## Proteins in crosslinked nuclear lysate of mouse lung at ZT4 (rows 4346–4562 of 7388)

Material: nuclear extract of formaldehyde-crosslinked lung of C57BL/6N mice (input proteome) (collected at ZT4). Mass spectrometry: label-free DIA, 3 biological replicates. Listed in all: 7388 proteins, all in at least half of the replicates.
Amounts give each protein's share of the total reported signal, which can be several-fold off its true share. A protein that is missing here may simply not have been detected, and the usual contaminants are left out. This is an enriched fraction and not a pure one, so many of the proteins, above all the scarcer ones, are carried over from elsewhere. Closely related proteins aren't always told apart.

rank	gene	protein	abundance (ppm)	found in	annotated in
4346	Xaf1	XIAP-associated factor 1	14	2/3	cytoplasm and nucleus
4347	Thap11	THAP domain-containing protein 11	14	3/3	nucleus and cytoplasm
4348	Rbsn	Rabenosyn-5	14	3/3	cell membrane and early endosome membrane
4349	Zfp36l1	mRNA decay activator protein ZFP36L1	14	3/3	nucleus and cytoplasm
4350	Ndufaf3	NADH dehydrogenase [ubiquinone] 1 alpha subcomplex assembly factor 3	14	3/3	nucleus and mitochondrion
4351	Wwp1	NEDD4-like E3 ubiquitin-protein ligase WWP1	14	3/3	cytoplasm and cell membrane
4352	Golga7	Golgin subfamily A member 7	14	3/3	Golgi
4353	Nrm	Nurim	14	3/3	nucleus
4354	Mrpl38	Large ribosomal subunit protein mL38	14	3/3	mitochondrion
4355	Ric8a	Chaperone Ric-8A	14	3/3	cytoplasm and cell cortex
4356	Ptpn13	Tyrosine-protein phosphatase non-receptor type 13	14	3/3	cytoplasm and cytoskeleton
4357	Arhgap44	Rho GTPase-activating protein 44	14	3/3	cell projection and dendritic spine
4358	Numbl	Numb-like protein	14	3/3	cytoplasm
4359	Cradd	Death domain-containing protein CRADD	14	3/3	cytoplasm and nucleus
4360	Igkv1-110	Immunoglobulin kappa variable 1-99	14	3/3	
4361	Usp19	Ubiquitin carboxyl-terminal hydrolase 19	14	3/3	endoplasmic reticulum
4362	Stxbp5	Syntaxin-binding protein 5	14	3/3	cytoplasm and cell membrane
4363	Ints6	Integrator complex subunit 6	14	3/3	nucleus and chromosome
4364	Pir	Pirin	14	3/3	nucleus and cytoplasm
4365	Tbc1d17	TBC1 domain family member 17	14	3/3	cytoplasmic vesicle and autophagosome
4366	Tbc1d5	TBC1 domain family member 5	14	3/3	endosome membrane and cytoplasmic vesicle
4367	Satb1	DNA-binding protein SATB1	14	3/3	nucleus and pml body
4368	Dnajb13	DnaJ homolog subfamily B member 13	14	3/3	cell projection and cilium
4369	Thoc5	THO complex subunit 5 homolog	14	3/3	nucleus and cytoplasm
4370	Bmp2k	BMP-2-inducible protein kinase	14	3/3	nucleus
4371	Sav1	Protein salvador homolog 1	14	3/3	nucleus and cytoplasm
4372	Mrpl48	Large ribosomal subunit protein mL48	14	3/3	mitochondrion
4373	Chd1l	Chromodomain-helicase-DNA-binding protein 1-like	14	3/3	nucleus and chromosome
4374	Otulin	Ubiquitin thioesterase otulin	14	2/3	cytoplasm
4375	Gmpr	GMP reductase 1	14	3/3	
4376	Zc3h18	Zinc finger CCCH domain-containing protein 18	14	3/3	nucleus
4377	Stk16	Serine/threonine-protein kinase 16	14	3/3	cytoplasm and perinuclear region
4378	Irf2	Interferon regulatory factor 2	14	3/3	nucleus
4379	Ifi35	Interferon-induced 35 kDa protein homolog	14	3/3	cytoplasm and nucleus
4380	Abi2	Abl interactor 2	14	3/3	cell projection and lamellipodium
4381	Ctif	CBP80/20-dependent translation initiation factor	14	3/3	cytoplasm and perinuclear region
4382	Prkg2	cGMP-dependent protein kinase 2	14	3/3	apical cell membrane and cell membrane
4383	Fn3k	Fructosamine-3-kinase	14	3/3	
4384	Micu1	Calcium uptake protein 1, mitochondrial	14	3/3	mitochondrion
4385	Larp4b	La-related protein 4B	14	3/3	cytoplasm and cytosol
4386	Ldah	Lipid droplet-associated hydrolase	14	3/3	lipid droplet and endoplasmic reticulum
4387	Mocs1	Molybdenum cofactor biosynthesis protein 1	14	3/3	
4388	Pigk	GPI-anchor transamidase	14	3/3	endoplasmic reticulum
4389	Ada	Adenosine deaminase	14	3/3	cell membrane and cell junction
4390	Saa4	Serum amyloid A-4 protein	14	3/3	secreted
4391	Gpx7	Glutathione peroxidase 7	14	3/3	secreted
4392	Nelfcd	Negative elongation factor D	14	3/3	nucleus
4393	Ccdc68	Coiled-coil domain-containing protein 68	14	3/3	cytoplasm and cytoskeleton
4394	Rsph4a	Radial spoke head protein 4 homolog A	14	2/3	cytoplasm and cytoskeleton
4395	Pdk1	[Pyruvate dehydrogenase (acetyl-transferring)] kinase isozyme 1, mitochondrial	14	3/3	mitochondrion
4396	Gtf2f1	General transcription factor IIF subunit 1	14	3/3	nucleus
4397	Coa7	Cytochrome c oxidase assembly factor 7	14	3/3	mitochondrion
4398	C2cd2l	Phospholipid transfer protein C2CD2L	14	3/3	endoplasmic reticulum and cell membrane
4399	Pan3	PAN2-PAN3 deadenylation complex subunit Pan3	14	3/3	cytoplasm and p-body
4400	Pfkfb2	6-phosphofructo-2-kinase/fructose-2,6-bisphosphatase 2	14	3/3	
4401	Pikfyve	1-phosphatidylinositol 3-phosphate 5-kinase	14	3/3	endosome membrane and early endosome membrane
4402	Nectin3	Nectin-3	14	3/3	cell membrane and postsynaptic cell membrane
4403	Mrps17	Small ribosomal subunit protein uS17m	14	3/3	mitochondrion
4404	Ccdc91	Coiled-coil domain-containing protein 91	14	3/3	membrane and Golgi
4405	Ranbp9	Ran-binding protein 9	14	3/3	cytoplasm and cell membrane
4406	Srek1	Splicing regulatory glutamine/lysine-rich protein 1	14	3/3	nucleus
4407	Naa20	N-alpha-acetyltransferase 20	14	3/3	cytoplasm and nucleus
4408	Ube2j1	Ubiquitin-conjugating enzyme E2 J1	14	3/3	endoplasmic reticulum
4409	Tp53bp1	TP53-binding protein 1	14	3/3	nucleus and chromosome
4410	Upf3b	UPF3 regulator of nonsense transcripts homolog B (yeast)	14	3/3	
4411	Eif2b5	Translation initiation factor eIF2B subunit epsilon	14	3/3	cytoplasm and cytosol
4412	Hdac4	Histone deacetylase 4	14	3/3	nucleus and cytoplasm
4413	Smyd5	Protein-lysine N-trimethyltransferase SMYD5	14	3/3	cytoplasm
4414	Dnajb2	DnaJ homolog subfamily B member 2	14	3/3	cytoplasm and nucleus
4415	Ankrd17	Ankyrin repeat domain-containing protein 17	14	3/3	cytoplasm and nucleus
4416	Smyd1	Histone-lysine N-methyltransferase Smyd1	14	2/3	cytoplasm and nucleus
4417	Rnf113a2	Ring finger protein 113A2	14	3/3	
4418	Mapk9	Mitogen-activated protein kinase 9	14	3/3	cytoplasm and nucleus
4419	Yeats4	YEATS domain-containing protein 4	14	3/3	nucleus
4420	Fibp	Acidic fibroblast growth factor intracellular-binding protein	14	3/3	nucleus and endomembrane system
4421	Ikbkg	NF-kappa-B essential modulator	14	3/3	cytoplasm and nucleus
4422	Frem2	FRAS1-related extracellular matrix protein 2	14	3/3	cell membrane
4423	Adgrl4	Adhesion G protein-coupled receptor L4	14	3/3	cell membrane
4424	Marchf5	E3 ubiquitin-protein ligase MARCHF5	14	3/3	mitochondrion and endoplasmic reticulum
4425	Med27	Mediator of RNA polymerase II transcription subunit 27	14	3/3	nucleus
4426	Serpina3n	Serine protease inhibitor A3N	14	3/3	secreted
4427	Atp7a	Copper-transporting ATPase 1	14	3/3	Golgi and cell membrane
4428	Adi1	Acireductone dioxygenase	14	3/3	cytoplasm and nucleus
4429	Nudt9	ADP-ribose pyrophosphatase, mitochondrial	14	3/3	mitochondrion
4430	Ear6	Ear6 protein	14	3/3	
4431	Ado	2-aminoethanethiol dioxygenase	14	3/3	
4432	Herc1	HECT and RLD domain containing E3 ubiquitin protein ligase family member 1	14	3/3	
4433	Serpinb2	Plasminogen activator inhibitor 2, macrophage	14	3/3	cytoplasm and secreted
4434	Ugdh	UDP-glucose 6-dehydrogenase	14	3/3	
4435	Arhgap25	Rho GTPase-activating protein 25	14	3/3	
4436	Man2c1	Alpha-mannosidase 2C1	14	3/3	cytoplasm
4437	Ptprk	Receptor-type tyrosine-protein phosphatase kappa	14	3/3	membrane
4438	Ccn2	CCN family member 2	14	3/3	secreted and extracellular space
4439	Psmg4	Proteasome assembly chaperone 4	14	3/3	
4440	Mdm1	Nuclear protein MDM1	14	3/3	nucleus and cytoplasm
4441	Ankrd46	Ankyrin repeat domain-containing protein 46	14	3/3	membrane
4442	Glrx2	Glutaredoxin-2, mitochondrial	14	3/3	mitochondrion and nucleus
4443	Ago3	Protein argonaute-3	14	3/3	cytoplasm and p-body
4444	Itgam	Integrin alpha-M	14	3/3	cell membrane and membrane raft
4445	Cnot11	CCR4-NOT transcription complex subunit 11	14	3/3	cytoplasm and nucleus
4446	Sap30l	Histone deacetylase complex subunit SAP30L	14	3/3	nucleus and nucleolus
4447	Afg1l	AFG1-like ATPase	14	3/3	mitochondrion
4448	Lrrc8d	Volume-regulated anion channel subunit LRRC8D	14	3/3	cell membrane and endoplasmic reticulum
4449	Ift46	Intraflagellar transport protein 46 homolog	14	3/3	cytoplasm and cytoskeleton
4450	Cyp51a1	Lanosterol 14-alpha demethylase	13	3/3	endoplasmic reticulum and microsome membrane
4451	Ilvbl	2-hydroxyacyl-CoA lyase 2	13	3/3	endoplasmic reticulum
4452	Mcm4	DNA replication licensing factor MCM4	13	3/3	nucleus and chromosome
4453	Alg2	Alpha-1,3/1,6-mannosyltransferase ALG2	13	3/3	endoplasmic reticulum
4454	Endog	Endonuclease G, mitochondrial	13	3/3	mitochondrion
4455	Rabep1	Rab GTPase-binding effector protein 1	13	3/3	cytoplasm and early endosome
4456	Ccnk	Cyclin-K	13	3/3	nucleus
4457	Smndc1	Survival of motor neuron-related-splicing factor 30	13	3/3	nucleus and cajal body
4458	Rapgef3	Rap guanine nucleotide exchange factor 3	13	3/3	cytoplasm and membrane
4459	Insr	Insulin receptor	13	3/3	cell membrane and recycling endosome membrane
4460	Mmp8	Neutrophil collagenase	13	3/3	cytoplasmic granule and secreted
4461	C8g	Complement component C8 gamma chain	13	3/3	secreted and target cell membrane
4462	Igfals	Insulin-like growth factor-binding protein complex acid labile subunit	13	3/3	secreted and extracellular space
4463	Pdcd4	Programmed cell death protein 4	13	3/3	nucleus and cytoplasm
4464	Naalad2	N-acetylated-alpha-linked acidic dipeptidase 2	13	3/3	cell membrane
4465	Rps6ka5	Ribosomal protein S6 kinase alpha-5	13	3/3	nucleus
4466	Snx8	Sorting nexin-8	13	3/3	early endosome membrane
4467	Slc27a3	Long-chain fatty acid transport protein 3	13	3/3	mitochondrion
4468	Ahcyl1	S-adenosylhomocysteine hydrolase-like protein 1	13	3/3	endoplasmic reticulum and cytoplasm
4469	Pkd2	Polycystin-2	13	3/3	cell projection and cilium membrane
4470	Ddt	D-dopachrome decarboxylase	13	3/3	cytoplasm
4471	Cdk5rap2	CDK5 regulatory subunit-associated protein 2	13	3/3	cytoplasm and cytoskeleton
4472	Mrpl24	Large ribosomal subunit protein uL24m	13	3/3	mitochondrion
4473	Ccsap	Centriole, cilia and spindle-associated protein	13	3/3	cytoplasm and cytoskeleton
4474	Cyba	Cytochrome b-245 light chain	13	3/3	cell membrane
4475	Gpkow	G-patch domain and KOW motifs-containing protein	13	3/3	nucleus
4476	Gcc1	GRIP and coiled-coil domain-containing protein 1	13	3/3	cytoplasm and Golgi
4477	Abhd4	(Lyso)-N-acylphosphatidylethanolamine lipase	13	3/3	
4478	Selenoh	Selenoprotein H	13	3/3	
4479	Paxbp1	PAX3- and PAX7-binding protein 1	13	3/3	nucleus
4480	Gpld1	Phosphatidylinositol-glycan-specific phospholipase D	13	3/3	secreted
4481	Flt1	Vascular endothelial growth factor receptor 1	13	3/3	cell membrane and endosome
4482	Ak8	Adenylate kinase 8	13	3/3	cytoplasm and cytosol
4483	Irf2bpl	Probable E3 ubiquitin-protein ligase IRF2BPL	13	3/3	nucleus
4484	P2rx7	P2X purinoceptor 7	13	3/3	cell membrane
4485	Hnf1a	Hepatocyte nuclear factor 1-alpha	13	3/3	nucleus
4486	Commd7	COMM domain-containing protein 7	13	3/3	cytoplasmic vesicle
4487	Ccdc92	Coiled-coil domain-containing protein 92	13	3/3	cytoplasm and cytoskeleton
4488	Tdrd7	Tudor domain-containing protein 7	13	3/3	cytoplasm
4489	Kctd10	BTB/POZ domain-containing adapter for CUL3-mediated RhoA degradation protein 3	13	3/3	nucleus
4490	Pcnt	Pericentrin	13	3/3	cytoplasm and cytoskeleton
4491	Map1b	Microtubule-associated protein 1B	13	3/3	cytoplasm and cytoskeleton
4492	Gtf2e2	General transcription factor IIE subunit 2	13	3/3	nucleus
4493	Fam162b	Protein FAM162B	13	3/3	membrane
4494	Nefm	Neurofilament medium polypeptide	13	3/3	cytoplasm and cytoskeleton
4495	Ahctf1	Protein ELYS	13	3/3	chromosome and centromere
4496	Fry	Protein furry homolog	13	3/3	cytoplasm and cytoskeleton
4497	H2-Q7/H2-Q9	H-2 class I histocompatibility antigen, Q7 alpha chain	13	3/3	membrane
4498	Heph	Hephaestin	13	3/3	basolateral cell membrane
4499	Borcs8	BLOC-1-related complex subunit 8	13	3/3	lysosome
4500	Cfhr4	Complement factor H-related 4	13	3/3	
4501	Egfl7	Epidermal growth factor-like protein 7	13	3/3	secreted and extracellular space
4502	Isy1	Pre-mRNA-splicing factor ISY1 homolog	13	3/3	nucleus
4503	Deptor	DEP domain-containing mTOR-interacting protein	13	3/3	lysosome
4504	Map4k3	Mitogen-activated protein kinase kinase kinase kinase 3	13	3/3	
4505	Tmem9b	Transmembrane protein 9B	13	3/3	lysosome and early endosome membrane
4506	Pold1	DNA polymerase delta catalytic subunit	13	3/3	nucleus
4507	Mif4gd	MIF4G domain-containing protein	13	3/3	cytoplasm and nucleus
4508	Clptm1	Putative lipid scramblase CLPTM1	13	3/3	membrane
4509	Itgal	Integrin alpha-L	13	3/3	cell membrane
4510	Babam1	BRISC and BRCA1-A complex member 1	13	3/3	cytoplasm and nucleus
4511	Map3k11	Mitogen-activated protein kinase kinase kinase 11	13	2/3	cytoplasm and cytoskeleton
4512	Coq10b	Coenzyme Q-binding protein COQ10 homolog B, mitochondrial	13	3/3	mitochondrion
4513	B9d1	B9 domain-containing protein 1	13	3/3	cytoplasm and cytoskeleton
4514	Mrps12	Small ribosomal subunit protein uS12m	13	3/3	mitochondrion
4515	Gamt	Guanidinoacetate N-methyltransferase	13	3/3	cell projection and microvillus
4516	Lgals8	Galectin-8	13	3/3	cytoplasmic vesicle and cytoplasm
4517	Coq6	Ubiquinone biosynthesis monooxygenase COQ6, mitochondrial	13	3/3	mitochondrion and Golgi
4518	Vps37a	Vacuolar protein sorting-associated protein 37A	13	3/3	late endosome membrane and nucleus
4519	Fhip2a	FHF complex subunit HOOK interacting protein 2A	13	3/3	
4520	Pfn2	Profilin-2	13	3/3	cytoplasm and cytoskeleton
4521	Sfswap	Splicing factor, suppressor of white-apricot homolog	13	3/3	nucleus
4522	Fndc3b	Fibronectin type III domain-containing protein 3B	13	3/3	membrane
4523	Khdc4	KH homology domain-containing protein 4	13	3/3	nucleus and cytoplasm
4524	Nudcd1	NudC domain-containing protein 1	13	3/3	cytoplasm and nucleus
4525	Mob2	MOB kinase activator 2	13	3/3	nucleus and cytoplasm
4526	Gabarapl2	Gamma-aminobutyric acid receptor-associated protein-like 2	13	3/3	cytoplasmic vesicle and autophagosome
4527	Braf	Serine/threonine-protein kinase B-raf	13	3/3	nucleus and cytoplasm
4528	Igf2bp2	Insulin-like growth factor 2 mRNA-binding protein 2	13	3/3	nucleus and cytoplasm
4529	Casc3	Protein CASC3	13	3/3	cytoplasm and perinuclear region
4530	Dhfr	Dihydrofolate reductase	13	3/3	mitochondrion and cytoplasm
4531	Tfeb	Transcription factor EB	13	3/3	nucleus and cytoplasm
4532	Gdpd1	Lysophospholipase D GDPD1	13	3/3	cytoplasm and membrane
4533	Dhx29	ATP-dependent RNA helicase DHX29	13	3/3	cytoplasm
4534	Gorasp1	Golgi reassembly-stacking protein 1	13	3/3	Golgi
4535	Nceh1	Neutral cholesterol ester hydrolase 1	13	3/3	cell membrane and microsome
4536	Ppp1r14a	Protein phosphatase 1 regulatory subunit 14A	13	3/3	cytoplasm
4537	Nudt4	Diphosphoinositol polyphosphate phosphohydrolase 2	13	3/3	cytoplasm
4538	Ubac1	Ubiquitin-associated domain-containing protein 1	13	3/3	cytoplasm
4539	Terf2	Telomeric repeat-binding factor 2	13	3/3	nucleus and chromosome
4540	Clpb	Mitochondrial disaggregase	13	3/3	mitochondrion
4541	Ccdc88a	Girdin	13	3/3	cell membrane and cytoplasm
4542	Ptprb	Receptor-type tyrosine-protein phosphatase beta	13	3/3	membrane
4543	Serf2	Small EDRK-rich factor 2	13	3/3	
4544	Armc8	Armadillo repeat-containing protein 8	13	3/3	nucleus and cytoplasm
4545	Trim21	E3 ubiquitin-protein ligase TRIM21	13	3/3	cytoplasm and cytoplasmic vesicle
4546	Eif2d	Eukaryotic translation initiation factor 2D	13	3/3	cytoplasm
4547	Uba2	SUMO-activating enzyme subunit 2	13	3/3	cytoplasm and nucleus
4548	Cfd	Complement factor D	13	3/3	secreted
4549	5730455P16Rik	Isoform of Q9CYI0, RIKEN cDNA 5730455P16 gene	13	3/3	
4550	Samd4b	Protein Smaug homolog 2	13	3/3	cytoplasm and nucleus
4551	Pym1	Partner of Y14 and mago	13	3/3	cytoplasm and nucleus
4552	Erbb3	Receptor tyrosine-protein kinase erbB-3	13	3/3	membrane
4553	Zfr	Zinc finger RNA-binding protein	13	3/3	nucleus and cytoplasm
4554	Sema3a	Semaphorin-3A	13	3/3	secreted
4555	Arhgef16	Rho guanine nucleotide exchange factor 16	13	3/3	cytoplasm
4556	Vegfa	Vascular endothelial growth factor A, long form	13	3/3	cytoplasm and nucleus
4557	Dhx36	ATP-dependent DNA/RNA helicase DHX36	13	3/3	nucleus and cytoplasm
4558	Apof	Apolipoprotein F	13	3/3	secreted
4559	Pdrg1	p53 and DNA damage-regulated protein 1	13	2/3	cytoplasm
4560	Slit3	Slit homolog 3 protein	13	3/3	secreted
4561	Phka2	Phosphorylase b kinase regulatory subunit alpha, liver isoform	13	3/3	cell membrane
4562	Akap9	A-kinase anchor protein 9	13	3/3	Golgi and cytoplasm